Title: Cephalosporin-C deacetylase (cah), Bacillus subtilis [P94388]

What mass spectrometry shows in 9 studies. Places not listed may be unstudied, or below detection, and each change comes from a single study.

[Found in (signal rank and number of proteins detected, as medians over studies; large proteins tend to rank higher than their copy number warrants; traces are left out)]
  pellicle biofilm | rank 190 of 2500 (1 study)
  cultured cells | rank 700 of 1600 (6 studies, 490 to 1100)
  spores | rank 730 of 1800 (1 study)

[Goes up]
  3% ethanol (60 min) vs untreated [Bacillus subtilis PY79 wild-type cells]: 1.8× (n=3)
  3% ethanol (60 min) vs untreated, in stressosome deletion strain [Bacillus subtilis PY79 cells with clean deletion of rsbRA-rsbS and all other stressosome components]: 1.7× (n=3)

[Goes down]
  ymcA deletion vs wild type, late exponential phase [Bacillus subtilis 168 cells grown in LB]: 2.1× (n=4)